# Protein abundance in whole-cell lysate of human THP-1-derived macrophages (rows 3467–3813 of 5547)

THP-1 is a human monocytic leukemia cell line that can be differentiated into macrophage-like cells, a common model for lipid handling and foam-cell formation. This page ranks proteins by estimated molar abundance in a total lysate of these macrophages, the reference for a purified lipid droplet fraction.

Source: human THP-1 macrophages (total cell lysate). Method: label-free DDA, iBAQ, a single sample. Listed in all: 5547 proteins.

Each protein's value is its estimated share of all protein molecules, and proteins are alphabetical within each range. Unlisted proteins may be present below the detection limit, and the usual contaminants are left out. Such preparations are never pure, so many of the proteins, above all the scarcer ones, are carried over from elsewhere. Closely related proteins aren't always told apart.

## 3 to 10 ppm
AAMDC (Mth938 domain-containing protein) [Q9H7C9]
ABCB7 (Iron-sulfur clusters transporter ABCB7, mitochondrial) [O75027]
ABCF3 (ATP-binding cassette sub-family F member 3) [Q9NUQ8]
ACOT11 (Acyl-coenzyme A thioesterase 11) [Q8WXI4]
ACOX3 (Peroxisomal acyl-coenzyme A oxidase 3) [O15254]
ACSF2 (Medium-chain acyl-CoA ligase ACSF2, mitochondrial) [Q96CM8]
ACSF3 (Malonate--CoA ligase ACSF3, mitochondrial) [Q4G176]
ADA (Adenosine deaminase) [P00813]
ADAM9 (Disintegrin and metalloproteinase domain-containing protein 9) [Q13443]
ADAP2 (Arf-GAP with dual PH domain-containing protein 2) [Q9NPF8]
AGAP3 (Arf-GAP with GTPase, ANK repeat and PH domain-containing protein 3) [Q96P47]
AGL (Glycogen debranching enzyme) [P35573]
ALDH6A1 (Methylmalonate-semialdehyde/malonate-semialdehyde dehydrogenase [acylating], mitochondrial) [Q02252]
ALG3 (Dol-P-Man:Man(5)GlcNAc(2)-PP-Dol alpha-1,3-mannosyltransferase) [Q92685]
AMDHD2 (N-acetylglucosamine-6-phosphate deacetylase) [Q9Y303]
ARHGAP12 (Rho GTPase-activating protein 12) [Q8IWW6]
ARL15 (ADP-ribosylation factor-like protein 15) [Q9NXU5]
ARMCX3 (Armadillo repeat-containing X-linked protein 3) [Q9UH62]
ARMH3 (Armadillo-like helical domain-containing protein 3) [Q5T2E6]
ASCC2 (Activating signal cointegrator 1 complex subunit 2) [Q9H1I8]
ATG16L1 (Autophagy-related protein 16-1) [Q676U5]
ATXN2 (Ataxin-2) [Q99700]
ATXN7L3B (Ataxin-7-like protein 3B) [Q96GX2]
BAIAP2 (BAR/IMD domain-containing adapter protein 2) [Q9UQB8]
BCKDHA (2-oxoisovalerate dehydrogenase subunit alpha, mitochondrial) [P12694]
BCL2L1 (Bcl-2-like protein 1) [Q07817]
BCS1L (Mitochondrial chaperone BCS1) [Q9Y276]
BDH1 (D-beta-hydroxybutyrate dehydrogenase, mitochondrial) [Q02338]
BDH2 (Dehydrogenase/reductase SDR family member 6) [Q9BUT1]
BICD2 (Protein bicaudal D homolog 2) [Q8TD16]
BLTP2 (Bridge-like lipid transfer protein family member 2) [Q14667]
BMS1 (Ribosome biogenesis protein BMS1 homolog) [Q14692]
BOD1L1 (Biorientation of chromosomes in cell division protein 1-like 1) [Q8NFC6]
BRD3 (Bromodomain-containing protein 3) [Q15059]
BRD4 (Bromodomain-containing protein 4) [O60885]
C9orf78 (Splicing factor C9orf78) [Q9NZ63]
CASP4 (Caspase-4) [P49662]
CBS (Cystathionine beta-synthase) [P35520]
CCDC88B (Coiled-coil domain-containing protein 88B) [A6NC98]
CCDC90B (Coiled-coil domain containing 90B) [E9PKQ5]
CCNK (Cyclin-K) [O75909]
CCZ1/CCZ1B (Vacuolar fusion protein CCZ1 homolog) [P86791]
CD22 (B-cell receptor CD22) [P20273]
CD46 (Membrane cofactor protein) [P15529]
CD70 (CD70 antigen) [P32970]
CD83 (CD83 antigen) [Q01151]
CDC23 (Cell division cycle protein 23 homolog) [Q9UJX2]
CDCA7 (Cell division cycle-associated protein 7) [Q9BWT1]
CDK4 (Cyclin-dependent kinase 4) [P11802]
CENPF (Centromere protein F) [P49454]
CFL2 (Cofilin-2) [Q9Y281]
CHMP3 (Charged multivesicular body protein 3) [Q9Y3E7]
CNOT11 (CCR4-NOT transcription complex subunit 11) [Q9UKZ1]
CNOT7 (CCR4-NOT transcription complex subunit 7) [Q9UIV1]
COA6 (Cytochrome c oxidase assembly factor 6 homolog) [Q5JTJ3]
COMMD4 (COMM domain-containing protein 4) [Q9H0A8]
COPS7A (COP9 signalosome complex subunit 7a) [Q9UBW8]
CPM (Carboxypeptidase M) [P14384]
CSTF2T (Cleavage stimulation factor subunit 2 tau variant) [Q9H0L4]
CTBP2 (C-terminal-binding protein 2) [P56545]
CTTNBP2NL (CTTNBP2 N-terminal-like protein) [Q9P2B4]
CWF19L1 (CWF19-like protein 1) [Q69YN2]
CYB5R4 (Cytochrome b5 reductase 4) [Q7L1T6]
CYP2S1 (Cytochrome P450 2S1) [Q96SQ9]
DCAF13 (DDB1- and CUL4-associated factor 13) [Q9NV06]
DDX56 (Probable ATP-dependent RNA helicase DDX56) [Q9NY93]
DECR2 (Peroxisomal 2,4-dienoyl-CoA reductase [(3E)-enoyl-CoA-producing]) [Q9NUI1]
DERPC (Decreased expression in renal and prostate cancer protein) [P0CG12]
DHX29 (ATP-dependent RNA helicase DHX29) [Q7Z478]
DHX36 (ATP-dependent DNA/RNA helicase DHX36) [Q9H2U1]
DIAPH2 (Protein diaphanous homolog 2) [O60879]
DNAAF5 (Dynein axonemal assembly factor 5) [Q86Y56]
DNAJA4 (DnaJ homolog subfamily A member 4) [Q8WW22]
DNAJC19 (Mitochondrial import inner membrane translocase subunit TIM14) [Q96DA6]
DOCK11 (Dedicator of cytokinesis protein 11) [Q5JSL3]
DOK1 (Docking protein 1) [Q99704]
DPP9 (Dipeptidyl peptidase 9) [Q86TI2]
DTX3L (E3 ubiquitin-protein ligase DTX3L) [Q8TDB6]
DUSP12 (Dual specificity protein phosphatase 12) [Q9UNI6]
EARS2 (Nondiscriminating glutamyl-tRNA synthetase EARS2, mitochondrial) [Q5JPH6]
ECE1 (Endothelin-converting enzyme 1) [P42892]
EFL1 (Elongation factor-like GTPase 1) [Q7Z2Z2]
EGLN1 (Egl nine homolog 1) [Q9GZT9]
EIF2D (Eukaryotic translation initiation factor 2D) [P41214]
ELAC2 (Zinc phosphodiesterase ELAC protein 2) [Q9BQ52]
ENDOD1 (Endonuclease domain-containing 1 protein) [O94919]
ENPP4 (Bis(5'-adenosyl)-triphosphatase ENPP4) [Q9Y6X5]
EOGT (EGF domain-specific O-linked N-acetylglucosamine transferase) [Q5NDL2]
EPHX4 (Epoxide hydrolase 4) [Q8IUS5]
ERC2 (ERC protein 2) [O15083]
ERI1 (3'-5' exoribonuclease 1) [Q8IV48]
EXOC1 (Exocyst complex component 1) [Q9NV70]
EXOC2 (Exocyst complex component 2) [Q96KP1]
EXOC5 (Exocyst complex component 5) [O00471]
FAM91A1 (Protein FAM91A1) [Q658Y4]
FBXO30 (F-box only protein 30) [Q8TB52]
FCHO2 (F-BAR domain only protein 2) [Q0JRZ9]
FGR (Tyrosine-protein kinase Fgr) [P09769]
FIBP (Acidic fibroblast growth factor intracellular-binding protein) [O43427]
FLAD1 (FAD synthase) [Q8NFF5]
FLNA (Filamin-A) [P21333]
FLYWCH2 (FLYWCH family member 2) [Q96CP2]
FN3K (Fructosamine-3-kinase) [Q9H479]
FNBP1 (Formin-binding protein 1) [Q96RU3]
FNDC3A (Fibronectin type-III domain-containing protein 3A) [Q9Y2H6]
FOXJ3 (Forkhead box protein J3) [Q9UPW0]
FTSJ1 (tRNA (cytidine(32)/guanosine(34)-2'-O)-methyltransferase) [Q9UET6]
FUCA2 (Plasma alpha-L-fucosidase) [Q9BTY2]
FXN (Frataxin, mitochondrial) [Q16595]
FYB1 (FYN-binding protein 1) [O15117]
GALC (Galactocerebrosidase) [P54803]
GALK2 (N-acetylgalactosamine kinase) [Q01415]
GALNT1 (Polypeptide N-acetylgalactosaminyltransferase 1) [Q10472]
GATC (Glutamyl-tRNA(Gln) amidotransferase subunit C, mitochondrial) [O43716]
GBP2 (Guanylate-binding protein 2) [P32456]
GDE1 (Glycerophosphodiester phosphodiesterase 1) [Q9NZC3]
GEMIN4 (Gem-associated protein 4) [P57678]
GIMAP2 (GTPase IMAP family member 2) [Q9UG22]
GMDS (GDP-mannose 4,6 dehydratase) [O60547]
GNL2 (Nucleolar GTP-binding protein 2) [Q13823]
GNL3L (Guanine nucleotide-binding protein-like 3-like protein) [Q9NVN8]
GOLGA7 (Golgin subfamily A member 7) [Q7Z5G4]
GPAA1 (GPI-anchor transamidase component GPAA1) [O43292]
GPAT3 (Glycerol-3-phosphate acyltransferase 3) [Q53EU6]
GPR89B/GPR89A (Golgi pH regulator B) [P0CG08]
GTF2B (Transcription initiation factor IIB) [Q00403]
GTF3C5 (General transcription factor 3C polypeptide 5) [Q9Y5Q8]
H2AX (Histone H2AX) [P16104]
HEXIM1 (Protein HEXIM1) [O94992]
HIF1AN (Hypoxia-inducible factor 1-alpha inhibitor) [Q9NWT6]
HIVEP3 (Transcription factor HIVEP3) [Q5T1R4]
HMGA2 (High mobility group protein HMGI-C) [P52926]
HMGCR (3-hydroxy-3-methylglutaryl-coenzyme A reductase) [P04035]
HPS6 (BLOC-2 complex member HPS6) [Q86YV9]
HSPA4L (Heat shock 70 kDa protein 4L) [O95757]
HTATSF1 (17S U2 SnRNP complex component HTATSF1) [O43719]
HTT (Huntingtin) [P42858]
ICMT (Protein-S-isoprenylcysteine O-methyltransferase) [O60725]
IFIT1 (Antiviral innate immune response effector IFIT1) [P09914]
IFNGR1 (Interferon gamma receptor 1) [P15260]
ILRUN (Protein ILRUN) [Q9H6K1]
IMP3 (U3 small nucleolar ribonucleoprotein protein IMP3) [Q9NV31]
INTS11 (Integrator complex subunit 11) [Q5TA45]
IRAK3 (Interleukin-1 receptor-associated kinase 3) [Q9Y616]
ITFG1 (T-cell immunomodulatory protein) [Q8TB96]
ITGA4 (Integrin alpha-4) [P13612]
JAK1 (Tyrosine-protein kinase JAK1) [P23458]
KBTBD11 (Kelch repeat and BTB domain-containing protein 11) [O94819]
KDM3B (Lysine-specific demethylase 3B) [Q7LBC6]
KIF11 (Kinesin-like protein KIF11) [P52732]
KLC2 (Kinesin light chain 2) [Q9H0B6]
KNTC1 (Kinetochore-associated protein 1) [P50748]
LYRM4 (LYR motif-containing protein 4) [Q9HD34]
LYSMD2 (LysM and putative peptidoglycan-binding domain-containing protein 2) [Q8IV50]
MAEA (E3 ubiquitin-protein transferase MAEA) [Q7L5Y9]
MAP2K3 (Dual specificity mitogen-activated protein kinase kinase 3) [P46734]
MAP3K20 (Mitogen-activated protein kinase kinase kinase 20) [Q9NYL2]
MAP3K7 (Mitogen-activated protein kinase kinase kinase 7) [O43318]
MBD3 (Methyl-CpG-binding domain protein 3) [O95983]
MCAT (Malonyl-CoA-acyl carrier protein transacylase, mitochondrial) [Q8IVS2]
MCL1 (Induced myeloid leukemia cell differentiation protein Mcl-1) [Q07820]
MCOLN1 (Mucolipin-1) [Q9GZU1]
MED28 (Mediator of RNA polymerase II transcription subunit 28) [Q9H204]
METTL3 (N(6)-adenosine-methyltransferase catalytic subunit METTL3) [Q86U44]
Mgu (Uroporphyrinogen-III synthase) [P10746]
MICALL1 (MICAL-like protein 1) [Q8N3F8]
MIEN1 (Migration and invasion enhancer 1) [Q9BRT3]
MOSPD2 (Motile sperm domain-containing protein 2) [Q8NHP6]
MROH1 (Maestro heat-like repeat-containing protein family member 1) [Q8NDA8]
MRPS28 (Small ribosomal subunit protein bS1m) [Q9Y2Q9]
MTG2 (Mitochondrial ribosome-associated GTPase 2) [Q9H4K7]
MTIF3 (Translation initiation factor IF-3, mitochondrial) [Q9H2K0]
MTM1 (Myotubularin) [Q13496]
MTMR9 (Myotubularin-related protein 9) [Q96QG7]
MTOR (Serine/threonine-protein kinase mTOR) [P42345]
MTPAP (Poly(A) RNA polymerase, mitochondrial) [Q9NVV4]
MYL6B (Myosin light chain 6B) [P14649]
NCK2 (Cytoplasmic protein NCK2) [O43639]
NDUFA12 (NADH dehydrogenase [ubiquinone] 1 alpha subcomplex subunit 12) [Q9UI09]
NDUFAF1 (Complex I intermediate-associated protein 30, mitochondrial) [Q9Y375]
NDUFS6 (NADH dehydrogenase [ubiquinone] iron-sulfur protein 6, mitochondrial) [O75380]
NEK6 (Serine/threonine-protein kinase Nek6) [Q9HC98]
NELFCD (Negative elongation factor C/D) [Q8IXH7]
NEU1 (Sialidase-1) [Q99519]
NFS1 (Cysteine desulfurase) [Q9Y697]
NKRF (NF-kappa-B-repressing factor) [O15226]
NLRX1 (NLR family member X1) [Q86UT6]
NME7 (Nucleoside diphosphate kinase homolog 7) [Q9Y5B8]
NOC4L (Nucleolar complex protein 4 homolog) [Q9BVI4]
NOL11 (Nucleolar protein 11) [Q9H8H0]
NPAS2/CLOCK (Neuronal PAS domain-containing protein 2) [Q99743]
NPC1 (NPC intracellular cholesterol transporter 1) [O15118]
NR2E3 (Photoreceptor-specific nuclear receptor) [Q9Y5X4]
NSUN5 (28S rRNA (cytosine-C(5))-methyltransferase) [Q96P11]
NUDCD3 (NudC domain-containing protein 3) [Q8IVD9]
NUDT16 (U8 snoRNA-decapping enzyme) [Q96DE0]
NUP153 (Nuclear pore complex protein Nup153) [P49790]
OGA (Protein O-GlcNAcase) [O60502]
OGFOD3 (2-oxoglutarate and iron-dependent oxygenase domain-containing protein 3) [Q6PK18]
OGFRL1 (Opioid growth factor receptor-like protein 1) [Q5TC84]
ORMDL2 (ORM1-like protein 2) [Q53FV1]
OSBPL11 (Oxysterol-binding protein-related protein 11) [Q9BXB4]
OVCA2 (Esterase OVCA2) [Q8WZ82]
PACS1 (Phosphofurin acidic cluster sorting protein 1) [Q6VY07]
PAPOLA (Poly(A) polymerase alpha) [P51003]
PDK3 ([Pyruvate dehydrogenase (acetyl-transferring)] kinase isozyme 3, mitochondrial) [Q15120]
PHAX (Phosphorylated adapter RNA export protein) [Q9H814]
PHF6 (PHD finger protein 6) [Q8IWS0]
PIP4K2B (Phosphatidylinositol 5-phosphate 4-kinase type-2 beta) [P78356]
PIPSL (Putative PIP5K1A and PSMD4-like protein) [A2A3N6]
PLXDC2 (Plexin domain-containing protein 2) [Q6UX71]
PNO1 (RNA-binding protein PNO1) [Q9NRX1]
POGLUT1 (Protein O-glucosyltransferase 1) [Q8NBL1]
POGZ (Pogo transposable element with ZNF domain) [Q7Z3K3]
POLR2A (DNA-directed RNA polymerase II subunit RPB1) [P24928]
PPAN (Suppressor of SWI4 1 homolog) [Q9NQ55]
PPFIA1 (Liprin-alpha-1) [Q13136]
PPFIBP1 (Liprin-beta-1) [Q86W92]
PPIG (Peptidyl-prolyl cis-trans isomerase G) [Q13427]
PPIP5K2 (Inositol hexakisphosphate and diphosphoinositol-pentakisphosphate kinase 2) [O43314]
PPP4R3A (Serine/threonine-protein phosphatase 4 regulatory subunit 3A) [Q6IN85]
PRCC (Proline-rich protein PRCC) [Q92733]
PRKAB1 (5'-AMP-activated protein kinase subunit beta-1) [Q9Y478]
PRKCA (Protein kinase C alpha type) [P17252]
PRKCE/PRKCH (Protein kinase C epsilon type) [Q02156]
PRPSAP2 (Phosphoribosyl pyrophosphate synthase-associated protein 2) [O60256]
PSD4 (PH and SEC7 domain-containing protein 4) [Q8NDX1]
PSMF1 (Proteasome inhibitor PI31 subunit) [Q92530]
PSTPIP1 (Proline-serine-threonine phosphatase-interacting protein 1) [O43586]
PTGR3 (Prostaglandin reductase 3) [Q8N4Q0]
QPCTL (Glutaminyl-peptide cyclotransferase-like protein) [Q9NXS2]
QTRT2 (Queuine tRNA-ribosyltransferase accessory subunit 2) [Q9H974]
RAB12 (Ras-related protein Rab-12) [Q6IQ22]
RAB22A (Ras-related protein Rab-22A) [Q9UL26]
RAB39A (Ras-related protein Rab-39A) [Q14964]
RABAC1 (Prenylated Rab acceptor protein 1) [Q9UI14]
RABEP2 (Rab GTPase-binding effector protein 2) [Q9H5N1]
RANBP9 (Ran-binding protein 9) [Q96S59]
RARS2 (Probable arginine--tRNA ligase, mitochondrial) [Q5T160]
RBBP5 (Retinoblastoma-binding protein 5) [Q15291]
RBFOX1 (RNA binding protein fox-1 homolog) [I3L1D4]
RBM10 (RNA-binding protein 10) [P98175]
RBM34 (RNA-binding protein 34) [P42696]
RBMS1 (RNA-binding motif, single-stranded-interacting protein 1) [P29558]
RBMXL1 (RNA binding motif protein, X-linked-like-1) [Q96E39]
RCOR1/RCOR3 (REST corepressor 1) [Q9UKL0]
RDH13 (Retinol dehydrogenase 13) [Q8NBN7]
RETREG2 (Reticulophagy regulator 2) [Q8NC44]
RFC3 (Replication factor C subunit 3) [P40938]
RFT1 (Man(5)GlcNAc(2)-PP-dolichol translocation protein RFT1) [Q96AA3]
RINT1 (RAD50-interacting protein 1) [Q6NUQ1]
RIOX1 (Ribosomal oxygenase 1) [Q9H6W3]
RIOX2 (Ribosomal oxygenase 2) [Q8IUF8]
RLIG1 (RNA ligase 1) [Q8N999]
RNF113A (E3 ubiquitin-protein ligase RNF113A) [O15541]
RNF213 (E3 ubiquitin-protein ligase RNF213) [Q63HN8]
RPF1 (Ribosome production factor 1) [Q9H9Y2]
RRM1 (Ribonucleoside-diphosphate reductase large subunit) [P23921]
RRM2 (Ribonucleoside-diphosphate reductase subunit M2) [P31350]
RRP7A (Ribosomal RNA-processing protein 7 homolog A) [Q9Y3A4]
RTF1 (RNA polymerase-associated protein RTF1 homolog) [Q92541]
RTL8C (Retrotransposon Gag-like protein 8C) [A6ZKI3]
RTN2 (Reticulon-2) [O75298]
SAFB2 (Scaffold attachment factor B2) [Q14151]
SAMD9 (Sterile alpha motif domain-containing protein 9) [Q5K651]
SDAD1 (Protein SDA1 homolog) [Q9NVU7]
SDHAF2 (Succinate dehydrogenase assembly factor 2, mitochondrial) [Q9NX18]
SERPINB10 (Serpin B10) [P48595]
SFXN4 (Sideroflexin-4) [Q6P4A7]
SHOC2 (Leucine-rich repeat protein SHOC-2) [Q9UQ13]
SIAE (Sialate O-acetylesterase) [Q9HAT2]
SIN3A (Paired amphipathic helix protein Sin3a) [Q96ST3]
SIRT6 (NAD-dependent protein deacylase sirtuin-6) [Q8N6T7]
SLC15A3 (Solute carrier family 15 member 3) [Q8IY34]
SLC25A12 (Electrogenic aspartate/glutamate antiporter SLC25A12, mitochondrial) [O75746]
SLC25A46 (Mitochondrial outer membrane protein SLC25A46) [Q96AG3]
SLC2A6 (Solute carrier family 2, facilitated glucose transporter member 6) [Q9UGQ3]
SLC9A6 (Sodium/hydrogen exchanger 6) [Q92581]
SMARCA2 (SWI/SNF-related matrix-associated actin-dependent regulator of chromatin subfamily A member 2) [P51531]
SMC2 (Structural maintenance of chromosomes protein 2) [O95347]
SMC4 (Structural maintenance of chromosomes protein 4) [Q9NTJ3]
SMG8 (Nonsense-mediated mRNA decay factor SMG8) [Q8ND04]
SNX17 (Sorting nexin-17) [Q15036]
SP100 (Nuclear autoantigen Sp-100) [P23497]
SPART (Spartin) [Q8N0X7]
SPATS2L (SPATS2-like protein) [Q9NUQ6]
SRC (Proto-oncogene tyrosine-protein kinase Src) [P12931]
ST3GAL1 (CMP-N-acetylneuraminate-beta-galactosamide-alpha-2,3-sialyltransferase 1) [Q11201]
STAG2 (Cohesin subunit SA-2) [Q8N3U4]
STARD9 (StAR-related lipid transfer protein 9) [Q9P2P6]
STAT5B (Signal transducer and activator of transcription 5B) [P51692]
SUPT6H (Transcription elongation factor SPT6) [Q7KZ85]
TAB1 (TGF-beta-activated kinase 1 and MAP3K7-binding protein 1) [Q15750]
TAPBPL (Tapasin-related protein) [Q9BX59]
TBC1D10B (TBC1 domain family member 10B) [Q4KMP7]
TBC1D17 (TBC1 domain family member 17) [Q9HA65]
TBCC (Tubulin-specific chaperone C) [Q15814]
TCF25 (Ribosome quality control complex subunit TCF25) [Q9BQ70]
TEFM (Transcription elongation factor, mitochondrial) [Q96QE5]
TERF2IP (Telomeric repeat-binding factor 2-interacting protein 1) [Q9NYB0]
TEX10 (Testis-expressed protein 10) [Q9NXF1]
TFB1M (Dimethyladenosine transferase 1, mitochondrial) [Q8WVM0]
TFB2M (Dimethyladenosine transferase 2, mitochondrial) [Q9H5Q4]
THBS1 (Thrombospondin-1) [P07996]
THEMIS2 (Protein THEMIS2) [Q5TEJ8]
THG1L (Probable tRNA(His) guanylyltransferase) [Q9NWX6]
THOC1 (THO complex subunit 1) [Q96FV9]
THOC5 (THO complex subunit 5) [Q13769]
TMEM106B (Transmembrane protein 106B) [Q9NUM4]
TMEM263 (Transmembrane protein 263) [Q8WUH6]
TOE1 (Target of EGR1 protein 1) [Q96GM8]
TOR1B (Torsin-1B) [O14657]
TRAPPC11 (Trafficking protein particle complex subunit 11) [Q7Z392]
TRAPPC12 (Trafficking protein particle complex subunit 12) [Q8WVT3]
TRIP4 (Activating signal cointegrator 1) [Q15650]
TRIR (Telomerase RNA component interacting RNase) [Q9BQ61]
TRMT1 (tRNA (guanine(26)-N(2))-dimethyltransferase) [Q9NXH9]
TRPV2 (Transient receptor potential cation channel subfamily V member 2) [Q9Y5S1]
TRRAP (Transformation/transcription domain-associated protein) [Q9Y4A5]
TUBGCP3 (Gamma-tubulin complex component 3) [Q96CW5]
TUT7 (Terminal uridylyltransferase 7) [Q5VYS8]
TYK2 (Non-receptor tyrosine-protein kinase TYK2) [P29597]
UBE2H (Ubiquitin-conjugating enzyme E2 H) [P62256]
UBE2O ((E3-independent) E2 ubiquitin-conjugating enzyme) [Q9C0C9]
UBE3A (Ubiquitin-protein ligase E3A) [Q05086]
UBE3C (Ubiquitin-protein ligase E3C) [Q15386]
UBL7 (Ubiquitin-like protein 7) [Q96S82]
UHRF1 (E3 ubiquitin-protein ligase UHRF1) [Q96T88]
UPF2 (Regulator of nonsense transcripts 2) [Q9HAU5]
USF2 (Upstream stimulatory factor 2) [Q15853]
USP24 (Ubiquitin carboxyl-terminal hydrolase 24) [Q9UPU5]
UTRN (Utrophin) [P46939]
VAT1L (Synaptic vesicle membrane protein VAT-1 homolog-like) [Q9HCJ6]
VPS51 (Vacuolar protein sorting-associated protein 51 homolog) [Q9UID3]
WDR3 (WD repeat-containing protein 3) [Q9UNX4]
WDR70 (WD repeat-containing protein 70) [Q9NW82]
WDR81 (WD repeat-containing protein 81) [Q562E7]
WNK1 (Serine/threonine-protein kinase WNK1) [Q9H4A3]
XIAP (E3 ubiquitin-protein ligase XIAP) [P98170]
YME1L1 (ATP-dependent zinc metalloprotease YME1L1) [Q96TA2]
YTHDC1 (YTH domain-containing protein 1) [Q96MU7]
YTHDC2 (3'-5' RNA helicase YTHDC2) [Q9H6S0]
ZC3H4 (Zinc finger CCCH domain-containing protein 4) [Q9UPT8]
ZCCHC8 (Zinc finger CCHC domain-containing protein 8) [Q6NZY4]
ZDHHC5 (Palmitoyltransferase ZDHHC5) [Q9C0B5]
ZFAND1 (AN1-type zinc finger protein 1) [Q8TCF1]
ZW10 (Centromere/kinetochore protein zw10 homolog) [O43264]